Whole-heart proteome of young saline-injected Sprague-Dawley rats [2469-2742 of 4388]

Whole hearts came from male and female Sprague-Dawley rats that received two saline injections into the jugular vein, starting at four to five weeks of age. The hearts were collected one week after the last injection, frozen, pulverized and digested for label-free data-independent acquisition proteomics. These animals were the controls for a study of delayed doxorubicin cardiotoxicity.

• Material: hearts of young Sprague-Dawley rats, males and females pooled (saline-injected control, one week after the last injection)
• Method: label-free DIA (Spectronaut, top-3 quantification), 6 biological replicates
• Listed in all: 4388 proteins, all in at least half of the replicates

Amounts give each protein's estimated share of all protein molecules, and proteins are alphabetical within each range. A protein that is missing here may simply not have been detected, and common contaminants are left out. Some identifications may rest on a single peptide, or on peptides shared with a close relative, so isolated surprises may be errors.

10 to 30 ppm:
A0A0G2K613; Ig-like domain-containing protein (AABR07034729.1) [A0A0G2K332]; Iron-sulfur clusters transporter ABCB7, mitochondrial (Abcb7) [Q704E8]; ATP binding cassette subfamily F member 2 (Abcf2) [A0A096MIV5]; Abcg3l3 [E9PTX2]; Abl interactor 1 (Abi1) [Q9QZM5]; ABI family member 3 binding protein (Abi3bp) [F1M0R2]; Hydroxyacid-oxoacid transhydrogenase, mitochondrial (Adhfe1) [Q4QQW3]; ArfGAP with FG repeats 2 (Agfg2) [A0A0G2K7G2]; 1,5-anhydro-D-fructose reductase (Akr1e2) [Q5U1Y4]; AKT1 substrate 1 (Akt1s1) [D3ZH75]; Aldehyde dehydrogenase (Aldh3a2) [A0A0G2JY43]; Protein amnionless (Amn) [D3ZFK9]; AP-3 complex subunit mu-1 (Ap3m1) [P53676]; Adaptor related protein complex 3 subunit sigma 2 (Ap3s2) [F1LVM4]; Apoptosis inhibitor 5 (Api5) [B1WC49]; Apolipoprotein B-100 (Apob) [F1M6Z1]; Serine/threonine-protein kinase A-Raf (Araf) [P14056].
E3 ubiquitin-protein ligase ARIH2 (Arih2) [D3ZJB8]; ADP-ribosylation factor-like protein 1 (Arl1) [P61212]; Arsenite methyltransferase (As3mt) [Q8VHT6]; Aspartate-beta-hydroxylase (Asph) [A0A0G2K2B5]; V-type proton ATPase subunit D (Atp6v1d) [Q6P503]; ATP synthase mitochondrial F1 complex assembly factor 1 (Atpaf1) [D3ZY50]; ATP synthase mitochondrial F1 complex assembly factor 2 (Atpaf2) [D3ZTW7]; BAG family molecular chaperone regulator 5 (Bag5) [Q5QJC9]; UPF0696 protein C11orf68 homolog (Bles03) [Q566Q8]; BCL2 interacting protein 3 (Bnip3) [Q9ET45]; BolA-like protein 2 (Bola2) [D4A9P7]; Bsn [G3V984]; Complement C5 (C5) [P08650]; carbonic anhydrase (Ca14) [A2IBE0]; Carbonic anhydrase 4 (Ca4) [P48284]; Calcium binding protein 39-like (Cab39l) [Q5XIJ7]; Voltage-dependent L-type calcium channel subunit beta-2 (Cacnb2) [A0A0G2JSZ0]; Multifunctional protein CAD (Cad) [D4A8A0].
Calcium/calmodulin-dependent protein kinase type II subunit delta (Camk2d) [P15791]; Cell cycle and apoptosis regulator 2 (Ccar2) [F1LM55]; CD44 antigen (Cd44) [D3ZGF1]; Cdc42 effector protein 1 (Cdc42ep1) [A1A5P0]; CDP-diacylglycerol--inositol 3-phosphatidyltransferase (Cdipt) [P70500]; CUGBP Elav-like family member 1 (Celf1) [Q4QQT3]; Cytosolic iron-sulfur assembly component 3 (Ciao3) [Q5BK18]; Cold-inducible RNA-binding protein (Cirbp) [P60825]; CDGSH iron sulfur domain 2 (Cisd2) [D4AAE9]; Cytoskeleton-associated protein 4 (Ckap4) [D3ZH41]; CAP-GLY domain containing linker protein 2 (Clip2) [G3V949]; UMP-CMP kinase 2, mitochondrial (Cmpk2) [D3ZC63]; COMM domain containing 2 (Commd2) [D3ZLN7]; Coatomer subunit epsilon (Cope) [G3V8Q1]; COP9 signalosome subunit 7A (Cops7a) [G3V8Z9]; Carboxypeptidase D (Cpd) [Q9JHW1]; D-ribitol-5-phosphate cytidylyltransferase (Crppa) [Q5S6T3]; Cold shock domain-containing protein E1 (Csde1) [P18395].
Chondroitin sulfate proteoglycan 4 (Cspg4) [Q00657]; CTP synthase (Ctps1) [B1WC02]; Cullin-1 (Cul1) [B1WBY1]; Dihydroorotate dehydrogenase (quinone), mitochondrial (Dhodh) [Q63707]; H/ACA ribonucleoprotein complex subunit DKC1 (Dkc1) [P40615]; Dnajc19 [M0R6L8]; Dynein heavy chain domain 1 (Dnhd1) [A0A096MJU2]; Dynein light chain Tctex-type 3 (Dynlt3) [Q5XI90]; Eef1e1 [B2RYN3]; Peroxisomal bifunctional enzyme (Ehhadh) [P07896]; Eukaryotic translation initiation factor 4C (Eif1ax) [B5DF60]; Elongator complex protein 3 (Elp3) [D4ACM1]; Immunoglobulin V-set domain-containing protein (ENSRNOG00000066892) [F1M0U4]; Erythrocyte membrane protein band 4.1-like 1 (Epb41l1) [A0A0G2K0F3]; Exocyst complex component 6 (Exoc6) [O54923]; F1LTS8; F1LVK5; FAS-associated death domain protein (Fadd) [Q8R2E7].
Protein FAM210A (Fam210a) [Q5XIJ4]; Protein FAM98A (Fam98a) [Q5FWT1]; Phenylalanine--tRNA ligase, mitochondrial (Fars2) [Q6AYQ3]; Fibulin-2 (Fbln2) [G3V6X1]; Bis(5'-adenosyl)-triphosphatase (Fhit) [Q9JIX3]; Fat storage-inducing transmembrane protein 2 (Fitm2) [D3ZWT2]; Flad1 [D4A4P4]; Ferritin light chain 1 (Ftl1) [P02793]; Lysosomal alpha-glucosidase (Gaa) [Q6P7A9]; Glutamate--cysteine ligase catalytic subunit (Gclc) [P19468]; Stalled ribosome sensor GCN1 (Gcn1l1) [B5DFK9]; ADP-ribosylation factor-binding protein GGA3 (Gga3) [A0A0G2JV04]; Glutamine synthetase (Glul) [P09606]; Gmppa [A0A0G2K824]; Glucosamine-6-phosphate isomerase (Gnpda1) [B5DFC6]; Glypican-1 (Gpc1) [Q6P7Q2]; Glutathione S-transferase Mu 5 (Gstm5) [Q9Z1B2]; General transcription factor II-I (Gtf2i) [A0A0G2K4T7].
Very-long-chain (3R)-3-hydroxyacyl-CoA dehydratase (Hacd1) [A1IVX5]; Hepatoma-derived growth factor-related protein 2 (Hdgfl2) [Q925G1]; Haloacid dehalogenase-like hydrolase domain-containing protein 2 (Hdhd2) [Q6AYR6]; Beta-hexosaminidase subunit beta (Hexb) [Q6AXR4]; hexokinase (Hkdc1) [M0R3X7]; High mobility group protein HMG-I/HMG-Y (Hmga1) [Q8K585]; Heme oxygenase 2 (Hmox2) [P23711]; Hook3 [Q7TQ77]; HECT, UBA and WWE domain containing E3 ubiquitin protein ligase 1 (Huwe1) [A0A0G2JVW5]; Cation-independent mannose-6-phosphate receptor (Igf2r) [G3V824]; Phosphatidylinositol 3,4,5-trisphosphate 5-phosphatase 2 (Inppl1) [A0A1B0GWM0]; Iron-sulfur cluster assembly 1 homolog, mitochondrial (Isca1) [Q80W96]; Ankyrin repeat domain 47 (Predicted) (Kank3) [B2RYN8]; Importin subunit alpha (Kpna4) [Q56R17]; Keratin, type II cytoskeletal 8 (Krt8) [Q10758]; Endoribonuclease LACTB2 (Lactb2) [Q561R9]; Lysosome-associated membrane glycoprotein 2 (Lamp2) [P17046]; LanC-like protein 2 (Lancl2) [Q68FQ9].
Lipoyl synthase, mitochondrial (Lias) [Q5XIH4]; Lman2 protein (Lman2) [B0BNG3]; LOC100359600 [M0R7I0]; LOC100911713 [D3ZMS0]; LOC100912012 [D3ZUU6]; LOC102553099 [A0A0G2K1A0]; Prolow-density lipoprotein receptor-related protein 1 (Lrp1) [G3V928]; Alpha-2-macroglobulin receptor-associated protein (Lrpap1) [Q99068]; LSM12 homolog (Lsm12) [D4A8G0]; Luc7-like protein (Luc7l3) [D3ZFB2]; Mago homolog B, exon junction complex subunit (Magohb) [F1M0X6]; Microtubule-associated protein 1B (Map1b) [P15205]; MARCKS-related protein (Marcksl1) [Q9EPH2]; Malonyl-CoA-acyl carrier protein transacylase (Mcat) [D3ZPF2]; Microsomal glutathione S-transferase 1 (Mgst1) [P08011]; Migration and invasion enhancer 1 (Mien1) [D3ZSU7]; Multiple inositol polyphosphate phosphatase 1 (Minpp1) [G3V7H2]; Mitochondrial intermediate peptidase (Mipep) [A0A0G2K4T8].
MMS19 nucleotide excision repair protein (Mms19) [M0R6T4]; MAGUK p55 subfamily member 2 (Mpp2) [D3ZAA9]; Mrpl10 [D3ZX69]; Large ribosomal subunit protein uL23m (Mrpl23) [Q63750]; Large ribosomal subunit protein uL4m (Mrpl4) [D4A131]; Large ribosomal subunit protein mL41 (Mrpl41) [Q5BJX1]; Mitochondrial ribosomal protein S21 (Mrps21) [B2RYT0]; Mitochondrial ribosomal protein S22 (Mrps22) [Q0D2L2]; Small ribosomal subunit protein mS31 (Mrps31) [B0BN56]; SplA/ryanodine receptor domain and SOCS box containing 3 (Mrps34) [D4ABM5]; Metaxin-1 (Mtx1) [A0A0G2JU49]; Myb-binding protein 1A (Mybbp1a) [O35821]; Mydgf [M0R3V4]; Myosin, heavy chain 15 (Myh15) [A0A0G2JY53]; ATP-dependent (S)-NAD(P)H-hydrate dehydratase (Naxd) [D4AAT7]; Ndufb2 [B2RYU0]; Neurofilament light polypeptide (Nefl) [P19527]; Nuclear factor 1 (Nfia) [A0A0G2K4J4].
Na(+)/H(+) exchange regulatory cofactor NHE-RF1 (Nherf1) [Q9JJ19]; Nischarin (Nisch) [Q4G017]; Nodal modulator 1 (Nomo1) [D3ZSA9]; Nucleolar protein 56 (Nop56) [Q4KLK7]; Nardilysin (Nrdc) [P47245]; Nucleobindin-2 (Nucb2) [Q9JI85]; Uridine diphosphate glucose pyrophosphatase NUDT14 (Nudt14) [D4A1D4]; Nucleoporin 205 (Nup205) [D4A7R3]; Nucleoporin NUP35 (Nup35) [Q68FY1]; Nuclear pore complex protein Nup93 (Nup93) [Q66HC5]; Ogt [A0A0G2K3V4]; Olfactomedin-like protein 1 (Olfml1) [Q66H86]; 5-oxoprolinase (Oplah) [P97608]; tRNA N6-adenosine threonylcarbamoyltransferase (Osgep) [Q9WVS2]; OXA1L, mitochondrial inner membrane protein (Oxa1l) [D3ZRH1]; Oxidation resistance protein 1 (Oxr1) [A0A0G2K7Y2]; Polyadenylate-binding protein (Pabpc6) [B5DF80]; Phosphofurin acidic cluster sorting protein 1 (Pacs1) [F1LPG3].
Paox [D3Z8W0]; Probable proline--tRNA ligase, mitochondrial (Pars2) [Q5M7W7]; Polysaccharide biosynthesis domain containing 1 (Pbdc1) [G3V6C3]; Proliferating cell nuclear antigen (Pcna) [P04961]; ProSAAS (Pcsk1n) [Q9QXU9]; Programmed cell death protein 10 (Pdcd10) [Q6NX65]; Xaa-Pro dipeptidase (Pepd) [Q5I0D7]; Prefoldin subunit 5 (Pfdn5) [B5DFN4]; Phosphatidylinositol binding clathrin assembly protein (Picalm) [A0A0G2JTT2]; Pitpnb [R9PY07]; Placenta-specific 8 (Plac8) [B5DF36]; Plcd1 [G3V9D1]; Perilipin (Plin2) [F6QBA3]; DNA-directed RNA polymerases I, II, and III subunit RPABC3 (Polr2h) [G3V678]; Amidophosphoribosyltransferase (Ppat) [P35433]; Peptidyl-prolyl cis-trans isomerase (Ppih) [D4A5R0]; Peptidyl-prolyl cis-trans isomerase (Ppil1) [Q4KLI4]; Amine oxidase (Ppox) [D3ZVN7].
Protein phosphatase 1 regulatory subunit 14C (Ppp1r14c) [Q8R4R9]; cGMP-dependent protein kinase (Prkg1) [A9LNM8]; Pre-mRNA-processing-splicing factor 8 (Prpf8) [G3V6H2]; Ribose-phosphate pyrophosphokinase 1 (Prps1) [P60892]; Protein PRRC1 (Prrc1) [G3V834]; Proteasome subunit beta type-10 (Psmb10) [Q4KM35]; Proteasome inhibitor PI31 subunit (Psmf1) [Q5XIU5]; Ptrh2 [Q5XI86]; Peroxisomal membrane protein 2 (Pxmp2) [Q07066]; PYM homolog 1, exon junction complex associated factor (Pym1) [D3ZGY1]; Ester hydrolase C11orf54 homolog (Q5U2Q3); RNA helicase (Q64LD0); Ras-related protein Rab-18 (Rab18) [Q5EB77]; small monomeric GTPase (Rab8a) [A0A0G2K553]; RAB, member RAS oncogene family-like 6 (Rabl6) [D3ZKQ4]; E3 SUMO-protein ligase RanBP2 (Ranbp2) [D4A054]; RAN binding protein 3 (Ranbp3) [M0R5Q3]; RNA binding protein fox-1 homolog 1 (Rbfox1) [A0A0G2JYU0].
RNA-binding motif protein, X chromosome retrogene-like (Rbmxrtl) [P84586]; All-trans-retinol 13,14-reductase (Retsat) [G3V7V6]; GTP-binding protein Rheb (Rheb) [Q62639]; Rhog [A0A096MJM1]; E3 ubiquitin-protein ligase RNF123 (Rnf123) [D3ZXK7]; RNA-binding protein with serine-rich domain 1 (Rnps1) [Q6AYK1]; RNA-binding protein RO60 (Ro60) [D3ZRN5]; Ribose-5-phosphate isomerase (Rpia) [D4A7L6]; Ribosomal protein S6 kinase (Rps6ka3) [D3Z8E0]; Regulatory associated protein of MTOR, complex 1 (Rptor) [D3ZDU2]; small monomeric GTPase (Sar1a) [Q6AY18]; Short chain dehydrogenase/reductase family 39U, member 1 (Sdr39u1) [D3ZYY0]; Selenide, water dikinase 1 (Sephs1) [D3ZFY0]; Serpinb9 [Q6AYF8]; Splicing factor 3A subunit 2 (Sf3a2) [Q6AXT8]; Splicing factor 3a, subunit 3 (Sf3a3) [Q4KLI7]; Swi5-dependent recombination DNA repair protein 1 homolog (Sfr1) [A0A0H2UHK0]; Superkiller complex protein 8 (Skic8) [Q4V7A0].
Solute carrier family 12 member 5 (Slc12a5) [Q63633]; Mitochondrial ornithine transporter 1 (Slc25a15) [A0A0G2K309]; Mitochondrial coenzyme A transporter SLC25A42 (Slc25a42) [P0C546]; SRA stem-loop-interacting RNA-binding protein, mitochondrial (Slirp) [D4A4W6]; Protein-lysine N-trimethyltransferase SMYD5 (Smyd5) [D3ZII8]; U5 small nuclear ribonucleoprotein 200 kDa helicase (Snrnp200) [M3ZCQ2]; Small nuclear ribonucleoprotein polypeptide A' (Snrpa1) [D3ZZR5]; U1 small nuclear ribonucleoprotein C (Snrpc) [D3ZCL3]; Sorting nexin (Snx6) [B5DEY8]; Sorting nexin (Snx9) [B0BNM3]; C-Jun-amino-terminal kinase-interacting protein 4 (Spag9) [E9PSJ4]; SPG7 matrix AAA peptidase subunit, paraplegin (Spg7) [A0A2H2GPM9]; Signal recognition particle subunit SRP68 (Srp68) [B2RYI2]; Signal recognition particle 9 kDa protein (Srp9) [D4A511]; Serine/arginine-rich splicing factor 10 (Srsf10) [Q4KM38]; Phosphatidylcholine transfer protein (Stard7) [A0A0G2JWY8]; STE20/SPS1-related proline-alanine-rich protein kinase (Stk39) [O88506]; Stomatin (Stom) [Q5XI04].
Stomatin-like protein 2, mitochondrial (Stoml2) [Q4FZT0]; Syntaxin-7 (Stx7) [O70257]; Syntaxin-binding protein 1 (Stxbp1) [P61765]; Syntaxin-binding protein 6 (Stxbp6) [D3ZCI5]; Syncoilin, intermediate filament protein (Sync) [D3ZM91]; Heterogeneous nuclear ribonucleoprotein Q (Syncrip) [M0R735]; TBC1 domain family member 4 (Tbc1d4) [D3Z881]; FAST kinase domain-containing protein 4 (Tbrg4) [Q5M9G9]; Transcription elongation regulator 1 (Tcerg1) [B5DEZ4]; Very-long-chain enoyl-CoA reductase (Tecr) [Q64232]; Thrombomodulin (Thbd) [O35370]; Threonine synthase-like 2 (Thnsl2) [Q5M7T9]; Thiamine-triphosphatase (Thtpa) [Q8CGV7]; Thy-1 membrane glycoprotein (Thy1) [P01830]; Nucleolysin TIAR (Tial1) [Q5BJN3]; Mitochondrial import inner membrane translocase subunit Tim10 (Timm10) [P62074]; Tight junction protein 2 (Tjp2) [Q3ZB99]; Transmembrane emp24 domain-containing protein 9 (Tmed9) [Q5I0E7].
Tmod3 [Q6AXW2]; Thioredoxin-related transmembrane protein 2 (Tmx2) [Q5XIK2]; Thyroid hormone receptor interactor 10 (Trip10) [A0A0G2K7Y5]; CCA tRNA nucleotidyltransferase 1, mitochondrial (Trnt1) [Q4VBH2]; Tetratricopeptide repeat protein 1 (Ttc1) [Q66H09]; U2 small nuclear RNA auxiliary factor 1 (U2af1) [Q3KR55]; UDP-N-acetylglucosamine pyrophosphorylase 1 (Uap1) [D3ZF39]; NEDD8-activating enzyme E1 catalytic subunit (Uba3) [Q99MI7]; Ubiquitin-like modifier-activating enzyme 5 (Uba5) [Q5M7A4]; NEDD8-conjugating enzyme UBE2F (Ube2f) [Q5U203]; Ubiquitin carboxyl-terminal hydrolase (Uchl5) [A0A0G2K2A5]; Umps [Q4QQS7]; Ubiquitin carboxyl-terminal hydrolase 7 (Usp7) [F1LM09]; Vasodilator-stimulated phosphoprotein (Vasp) [A0A0G2K9C0]; Vbp1 [M0R919]; Wasf2 [A0A0G2JVH7]; WW domain-binding protein 11 (Wbp11) [Q5PQQ2]; WD repeat domain phosphoinositide-interacting protein 3 (Wdr45b) [Q2MCP5].
Methylosome protein WDR77 (Wdr77) [Q4QR85]; WD repeat domain phosphoinositide-interacting protein 2 (Wipi2) [Q6AY57]; Xin actin-binding repeat-containing protein 2 (Xirp2) [Q71LX6]; Zinc ribbon domain containing 2 (Znrd2) [D3ZG88].